## tal (Transaldolase) in Pseudomonas aeruginosa

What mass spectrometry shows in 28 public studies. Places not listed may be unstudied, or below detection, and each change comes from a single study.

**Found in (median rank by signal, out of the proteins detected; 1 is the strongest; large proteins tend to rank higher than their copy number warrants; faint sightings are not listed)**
pellicle biofilm; #100 of 1800 (1 study)
cultured cells (Pseudomonas aeruginosa with Pseudomonas phage WCHPA-P1); #300 of 3400 (1 study)
cultured cells; #330 of 2600 (21 studies, middle half 180 to 370)
cultured cells (Pseudomonas aeruginosa with Pseudomonas phage phiKZ); #510 of 3000 (2 studies, 360 to 650)
intracellular in epithelial cells (Pseudomonas aeruginosa with Homo sapiens); #1500 of 4200 (1 study)

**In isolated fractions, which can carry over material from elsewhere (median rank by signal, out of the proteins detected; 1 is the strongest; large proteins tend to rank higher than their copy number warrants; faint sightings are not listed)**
cultured cells, cell surface; #48 of 930 (1 study)
cultured cells, membranes; #300 of 3600 (1 study)
cultured cells, soluble fraction; #410 of 2200 (1 study)

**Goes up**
Pseudomonas aeruginosa clinical isolate LESB58 grown in cation-adjusted Mueller-Hinton broth; hydrogen peroxide (2 h) vs untreated 2 h control: 1.7x (n=4)
Pseudomonas aeruginosa cultured in LB medium to early stationary phase; oxaborole-resistant mutant 5 vs wild type: 1.7x (n=4)
Pseudomonas aeruginosa cultured in LB medium to early stationary phase; oxaborole-resistant mutant 7 vs wild type: 1.5x (n=4)

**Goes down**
Pseudomonas aeruginosa PA14 cultures; SsoPox W263I lactonase vs inactive SsoPox 5A8: 2.7x (n=4)
Pseudomonas aeruginosa PA14 cultures; SsoPox W263I plus GcL lactonases vs inactive SsoPox 5A8: 2x (n=4)
Pseudomonas aeruginosa PA14 liquid cultures; 3 h vs 1 h of growth: 1.9x (n=4)